# p4hb (Protein disulfide-isomerase), Salmo salar

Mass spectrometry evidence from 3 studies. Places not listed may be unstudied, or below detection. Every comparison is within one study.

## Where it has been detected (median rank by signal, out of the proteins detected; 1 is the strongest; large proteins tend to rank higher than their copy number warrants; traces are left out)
- pituitary gland | #37 of 9400 (1 study)
- skin mucus | #100 of 860 (1 study)
- medulla oblongata | #490 of 9100 (1 study)
- telencephalon | #510 of 9700 (1 study)
- cerebellum | #550 of 9300 (1 study)
- optic tectum | #740 of 9400 (1 study)
- foodcrust | #120 of 190 (1 study)